## Plasmodium falciparum 3D7 trophozoite-infected versus uninfected human red blood cells: polar metabolites

Red blood cells infected with trophozoite-stage Plasmodium falciparum 3D7 were magnetically purified and compared with uninfected human red blood cells. Both were held for 2.5 hours in the same RPMI-based medium without drug. The parasite brings its own metabolism into the host cell, including pathways that mature red cells lack, such as de novo pyrimidine synthesis and mitochondrial metabolism. Polar metabolites were measured by ion-pairing reversed-phase LC-MS in negative mode.

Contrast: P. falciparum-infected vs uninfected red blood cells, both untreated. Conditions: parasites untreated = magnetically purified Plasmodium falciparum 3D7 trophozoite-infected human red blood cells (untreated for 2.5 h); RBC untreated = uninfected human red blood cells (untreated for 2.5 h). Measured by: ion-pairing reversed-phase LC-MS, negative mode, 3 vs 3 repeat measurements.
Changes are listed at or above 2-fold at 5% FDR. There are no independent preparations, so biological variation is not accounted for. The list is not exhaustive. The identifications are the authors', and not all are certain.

Of 110 compounds compared, 30 were higher and 32 lower in “parasites untreated” than in “RBC untreated”.

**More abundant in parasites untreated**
Name,Factor,Same direction in
CMP,530x,3/3
Orotic acid,400x,3/3
4-Phosphopantothenic acid,330x,3/3
Guanosine,280x,3/3
Cytidine,180x,3/3
cAMP,170x,3/3
S-Adenosylhomocysteine,160x,3/3
Pipecolic acid,140x,3/3
Guanine,72x,3/3
Nicotinic acid mononucleotide,46x,3/3
2-Oxoglutaric acid,28x,3/3
Uridine,21x,3/3
Riboflavin,15x,3/3
N-Acetylglutamic acid,13x,3/3
dAMP,12x,3/3
Acetyllysine,11x,3/3
Sedoheptulose 1-phosphate or Sedoheptulose 7-phosphate,11x,3/3
NAD+,10x,3/3
Folic acid,7.4x,3/3
Glutamic acid,7.1x,3/3
NMN,6.8x,3/3
NADH,5.8x,2/2
FAD,5x,3/3
Thiamine,4.7x,3/3
5'-Methylthioadenosine,4.5x,3/3
Malic acid,3x,3/3
Aspartic acid,2.9x,3/3
Fumaric acid,2.9x,3/3
Biotin,2.7x,3/3
UDP-N-acetylglucosamine,2x,3/3

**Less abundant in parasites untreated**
Metabolite,Factor,Same direction in
Citrulline,190x,3/3
Pyrophosphate,59x,3/3
"Fructose 1,6-bisphosphate",36x,3/3
"1,3-Bisphosphoglyceric acid or 2,3-Bisphosphoglyceric acid",18x,3/3
Glyceraldehyde 3-phosphate,18x,3/3
Dihydroxyacetone phosphate,18x,3/3
N-Acetylglucosamine,17x,3/3
Hexose,17x,3/3
Gluconolactone,14x,3/3
1-Methyladenosine,12x,3/3
Ribose,9.9x,3/3
Glucose 1-phosphate,9.3x,3/3
Fructose 6-phosphate,9.3x,3/3
Alanine or Sarcosine,6.9x,3/3
Threonine or Homoserine,6.7x,3/3
Deoxyadenosine,6x,3/3
"Sedoheptulose 1,7-bisphosphate",5.8x,3/3
Serine,5x,3/3
Taurine,4.9x,3/3
3-Phosphoglyceric acid,4.3x,3/3
Glutathione,4x,3/3
ADP-glucose,3.5x,3/3
Glucosamine 1-phosphate or Glucosamine 6-phosphate,3.3x,3/3
2-Dehydrogluconic acid,3.2x,3/3
Phosphoenolpyruvic acid,2.9x,3/3
Octulose bisphosphate,2.6x,3/3
N-Acetylglutamine,2.5x,3/3
Argininosuccinic acid,2.4x,3/3
Gluconic acid,2.4x,3/3
Glutamine,2.3x,3/3
UDP-glucuronic acid,2.2x,3/3
dGMP or AMP,2.2x,3/3

Infected cells are much richer in parasite-derived metabolites: orotate from pyrimidine synthesis, 4-phosphopantothenate from CoA synthesis, the nucleosides guanosine, cytidine and uridine, NAD+ and 2-oxoglutarate. Red-cell glycolytic pools such as bisphosphoglycerate, fructose 1,6-bisphosphate and the triose phosphates are lower, along with hexose. Only the infected cells went through magnetic purification, so handling differences may contribute alongside infection. The three replicates per group are technical repeats.